Proteins captured by the NET RNA probe from differentiated mouse Neuro-2a cell lysate, compared with a luciferase (FLUC) control RNA

Desthiobiotin-labelled RNA probes made by in vitro transcription were immobilised on streptavidin beads and incubated with lysate from mouse Neuro-2a neuroblastoma cells, differentiated by lowering the serum. Proteins retained by a probe designated NET were compared with those retained by a control probe designated FLUC, likely firefly luciferase RNA. The aim was to find RNA-binding proteins that might recognise 3′UTR elements driving mRNA localization to neurites.

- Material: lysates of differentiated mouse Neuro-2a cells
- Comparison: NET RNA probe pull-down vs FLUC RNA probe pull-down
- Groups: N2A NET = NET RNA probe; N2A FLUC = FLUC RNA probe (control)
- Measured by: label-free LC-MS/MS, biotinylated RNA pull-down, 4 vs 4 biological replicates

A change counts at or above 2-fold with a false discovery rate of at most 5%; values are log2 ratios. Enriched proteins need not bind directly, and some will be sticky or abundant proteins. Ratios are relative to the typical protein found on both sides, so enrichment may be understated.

Of 2082 proteins compared, 45 were enriched.

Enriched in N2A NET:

| symbol | protein id | name | log2 fold change | consistent replicates |
| --- | --- | --- | --- | --- |
| Unk | Q8BL48 | RING finger protein unkempt homolog | +3.7 | 4/4 |
| Hnrnpf | Q9Z2X1 | Heterogeneous nuclear ribonucleoprotein F | +3.2 | 4/4 |
| Hnrnph2 | P70333 | Heterogeneous nuclear ribonucleoprotein H2 | +3.1 | 4/4 |
| Hnrnph1 | O35737 | Heterogeneous nuclear ribonucleoprotein H | +3.0 | 4/4 |
| Snrnp70 | Q62376 | U1 small nuclear ribonucleoprotein 70 kDa | +2.9 | 4/4 |
| Cpsf6 | Q6NVF9 | Cleavage and polyadenylation specificity factor subunit 6 | +2.8 | 4/4 |
| Pycr2 | Q922Q4 | Pyrroline-5-carboxylate reductase 2 | +2.8 | 4/4 |
| Nudt21 | Q9CQF3 | Cleavage and polyadenylation specificity factor subunit 5 | +2.6 | 4/4 |
| Tars2 | Q3UQ84 | Threonine--tRNA ligase, mitochondrial | +2.4 | 4/4 |
| Nudt16l1 | Q8VHN8 | Tudor-interacting repair regulator protein | +2.2 | 4/4 |
| Hnrnpa2b1 | O88569 | Heterogeneous nuclear ribonucleoproteins A2/B1 | +2.2 | 4/4 |
| Celf4 | Q7TSY6 | CUGBP Elav-like family member 4 | +2.1 | 4/4 |
| Grsf1 | Q8C5Q4 | G-rich sequence factor 1 | +2.1 | 4/4 |
| Msi2 | Q920Q6 | RNA-binding protein Musashi homolog 2 | +2.1 | 4/4 |
| Snrpa | Q62189 | U1 small nuclear ribonucleoprotein A | +2.0 | 4/4 |
| Myef2 | Q8C854 | Myelin expression factor 2 | +1.9 | 4/4 |
| Snrpd1 | P62315 | Small nuclear ribonucleoprotein Sm D1 | +1.9 | 4/4 |
| Cpsf7 | Q8BTV2 | Cleavage and polyadenylation specificity factor subunit 7 | +1.8 | 4/4 |
| Hnrnpa0 | Q9CX86 | Heterogeneous nuclear ribonucleoprotein A0 | +1.8 | 4/4 |
| Hnrnpa1 | P49312 | Heterogeneous nuclear ribonucleoprotein A1 | +1.8 | 4/4 |
| Msi1 | Q61474 | RNA-binding protein Musashi homolog 1 | +1.8 | 4/4 |
| Rps28 | P62858 | Small ribosomal subunit protein eS28 | +1.8 | 4/4 |
| Hnrnpa3 | Q8BG05 | Heterogeneous nuclear ribonucleoprotein A3 | +1.7 | 4/4 |
| Snrpd2 | P62317 | Small nuclear ribonucleoprotein Sm D2 | +1.7 | 4/4 |
| Hnrnpm | Q9D0E1 | Heterogeneous nuclear ribonucleoprotein M | +1.7 | 4/4 |
| Ngrn | Q99KS2 | Neugrin | +1.7 | 4/4 |
| Snrpb/Snrpn | P27048 | Small nuclear ribonucleoprotein-associated protein B | +1.5 | 4/4 |
| Snrpd3 | P62320 | Small nuclear ribonucleoprotein Sm D3 | +1.5 | 4/4 |
| Ptcd3 | Q14C51 | Small ribosomal subunit protein mS39 | +1.4 | 4/4 |
| Celf6 | Q7TN33 | CUGBP Elav-like family member 6 | +1.3 | 3/3 |
| Wwp2 | Q9DBH0 | NEDD4-like E3 ubiquitin-protein ligase WWP2 | +1.3 | 4/4 |
| Dnajc10 | Q9DC23 | DnaJ homolog subfamily C member 10 | +1.3 | 4/4 |
| Ewsr1 | Q61545 | RNA-binding protein EWS | +1.2 | 4/4 |
| Celf1 | P28659 | CUGBP Elav-like family member 1 | +1.2 | 4/4 |
| Fus | P56959 | RNA-binding protein FUS | +1.1 | 4/4 |
| Larp7 | Q05CL8 | La-related protein 7 | +1.1 | 4/4 |
| Rbfox2 | Q8BP71 | RNA binding protein fox-1 homolog 2 | +1.1 | 4/4 |
| Hnrnpdl | Q9Z130 | Heterogeneous nuclear ribonucleoprotein D-like | +1.1 | 4/4 |
| Ptcd1 | Q8C2E4 | Pentatricopeptide repeat-containing protein 1, mitochondrial | +1.1 | 4/4 |
| Dap3 | Q9ER88 | Small ribosomal subunit protein mS29 | +1.1 | 4/4 |
| Mrps27 | Q8BK72 | Small ribosomal subunit protein mS27 | +1.0 | 4/4 |
| Srsf2 | Q62093 | Serine/arginine-rich splicing factor 2 | +1.0 | 4/4 |

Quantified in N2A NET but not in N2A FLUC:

| gene | protein id | description | replicates detected |
| --- | --- | --- | --- |
| Zranb2 | Q9R020 | Zinc finger Ran-binding domain-containing protein 2 | 4/4 |
| Unkl | Q5FWH2 | Putative E3 ubiquitin-protein ligase UNKL | 4/4 |
| Mrps26 | Q80ZS3 | Small ribosomal subunit protein mS26 | 4/4 |

Unkempt (Unk) shows the largest gain, and its paralogue Unkl was detected only with the NET probe. Unkempt is a zinc-finger RNA-binding protein that acts in neuronal development. The hnRNP F/H family, CFIm subunits (Cpsf6, Nudt21, Cpsf7), Musashi proteins and Celf1 and Celf4 are also enriched; a few mitochondrial RNA-binding proteins such as Ptcd1, Ptcd3 and Grsf1 are enriched as well, as expected from a whole-cell lysate.